Title: Polar metabolites in human stool on a controlled omnivore diet (HILIC negative mode)

Healthy adults ate a controlled omnivore (Western-style) diet as inpatients. Stool was collected daily across a period that included oral vancomycin plus neomycin and a polyethylene glycol bowel purge, which deplete the gut microbiota. Polar metabolites were measured by hydrophilic-interaction LC-MS in negative ion mode, and samples from all days are pooled here.

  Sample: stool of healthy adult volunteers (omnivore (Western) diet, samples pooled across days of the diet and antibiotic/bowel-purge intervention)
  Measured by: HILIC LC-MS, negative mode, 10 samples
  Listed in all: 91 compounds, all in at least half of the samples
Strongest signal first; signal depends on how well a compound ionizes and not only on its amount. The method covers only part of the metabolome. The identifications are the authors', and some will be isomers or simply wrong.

Glutamic acid; Aspartic acid; Malic acid; Butyric acid; Xanthine; Glucose or Fructose or Galactose; Glucuronic acid; Succinic acid; Sorbitol; Disaccharide; Uracil; Quinic acid; 2-Hydroxyglutaric acid; myo-Inositol; Threonine; Chenodeoxycholic acid or Deoxycholic acid; Citric acid or Isocitric acid; Fumaric acid or Maleic acid; Ascorbic acid; Pantothenic acid; Cholic acid; Thymine; Uric acid; 4-Pyridoxic acid; Isovaleric acid; Uridine; Erythronic acid; Taurine; Hypoxanthine.
Lactic acid; Glyceric acid; Lithocholic acid; Nicotinic acid; 2-Oxoglutaric acid; Hydrocinnamic acid; 2-Hydroxy-3-methylpentanoic acid; Caproic acid; Malonic acid; Gentisic acid; 4-Hydroxybenzaldehyde; Azelaic acid; Adipic acid; Catechol; Phenyllactic acid; Orotic acid; 3-Methyladipic acid or Pimelic acid; Hippuric acid; N-Acetylalanine; Glycocholic acid; Ribothymidine; Oxalic acid; Taurohyodeoxycholic acid or Tauroursodeoxycholic acid; Taurocholic acid; Homovanillic acid; Shikimic acid; Suberic acid; Phenylacetic acid; Glycodeoxycholic acid or Glycochenodeoxycholic acid.
Adenine; Inosine; Propionic acid; Malondialdehyde: seen in 9 of 10; Linoleoyl ethanolamide; EPA; Caprylic acid; Sebacic acid; Gluconolactone: seen in 7 of 10; 4-Methylcatechol; Guanine; N6-Acetyllysine; 3-Indolepropionic acid; Benzoic acid; Tetrahydroharman-3-carboxylic acid; Xanthurenic acid; 4-Hydroxystyrene: seen in 8 of 10; Indolelactic acid; Guanosine; 3-Methylxanthine: seen in 8 of 10; Cytidine; Quinolinic acid; 2,6-Diaminopimelic acid; FMN; Aminoadipic acid; Bilirubin: seen in 8 of 10; Salicyluric acid; N-Acetyltyrosine: seen in 7 of 10; 4-Hydroxybenzeneacetonitrile.
Biotin; Folic acid: seen in 9 of 10; Dihydroorotic acid: seen in 7 of 10; Cystathionine: seen in 8 of 10.

By share, amino acids such as glutamate and aspartate, organic acids like malate and succinate, and the microbial fermentation product butyrate rank near the top. Because the antibiotic and purge days are included, microbially produced compounds reflect a mix of intact and depleted communities.